# LTD – Protein LHCP TRANSLOCATION DEFECT, Arabidopsis thaliana [Q8VY88]

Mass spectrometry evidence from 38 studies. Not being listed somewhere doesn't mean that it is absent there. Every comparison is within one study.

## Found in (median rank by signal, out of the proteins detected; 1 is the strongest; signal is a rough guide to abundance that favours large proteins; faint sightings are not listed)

leaf [no. 810 of 2100 (11 studies, middle half 610 to 1400)]
cultured cells [no. 1200 of 2800 (1 study)]
whole plant [no. 1700 of 4600 (5 studies, 350 to 2300)]
seedling [no. 1900 of 4600 (12 studies, middle half 1400 to 2600)]
shoot [no. 2100 of 4400 (3 studies, 1000 to 2900)]
rosette [no. 2000 of 3800 (3 studies, 470 to 2900)]
cell suspension culture [no. 2800 of 4800 (1 study)]

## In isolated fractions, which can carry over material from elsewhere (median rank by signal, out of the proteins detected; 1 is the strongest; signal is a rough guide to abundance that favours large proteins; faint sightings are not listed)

chloroplasts [no. 660 of 3700 (1 study)]
cell suspension culture, soluble fraction [no. 1100 of 6000 (1 study)]

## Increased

48 h white light vs 0 h (etiolated), in whole seedlings of Arabidopsis thaliana Col-0 grown 3 days in the dark: 1.9x (n=3)
72 h white light vs 0 h (etiolated), in whole seedlings of Arabidopsis thaliana Col-0 grown 3 days in the dark: 2.1x (n=3)
96 h white light vs 0 h (etiolated), in whole seedlings of Arabidopsis thaliana Col-0 grown 3 days in the dark: 2x (n=3)
light-grown vs dark-grown, in Arabidopsis thaliana cell suspension cultures: 3.2x (n=4)

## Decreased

gnat7 knockout vs wild type, in rosette leaves of 7-week-old Arabidopsis thaliana Col-0 plants grown in short days: 1.6x (n=4)
rof1 rof2 double mutant vs wild type, both at 22 °C, in rof1 rof2 double mutant Arabidopsis thaliana seedlings vs wild-type Arabidopsis thaliana seedlings: quantified only in WT control (n=3)
snap33-1 mutant vs wild type, in 12-day-old Arabidopsis thaliana seedlings: 3.2x (n=3)
lincomycin vs untreated, in Col-0, in 6-day-old Arabidopsis thaliana Col-0 seedlings: quantified only in Col-0 control (n=3)
lincomycin vs untreated, in gun1-102 mutant, in 6-day-old Arabidopsis thaliana gun1-102 mutant seedlings: quantified only in gun1 control (n=3)
carbon starvation vs control with carbon, in Arabidopsis thaliana Col-0 plants: 1.7x (n=4)
nitrogen starvation vs control with nitrogen, in Arabidopsis thaliana Col-0 plants: 4.1x (n=4)
carbon starvation vs control with carbon, in atg5 knockout, in Arabidopsis thaliana plants: 2.9x (n=4)
nitrogen starvation vs control with nitrogen, in atg5 knockout, in Arabidopsis thaliana plants: 9.8x (n=4); this study has 4 more such comparisons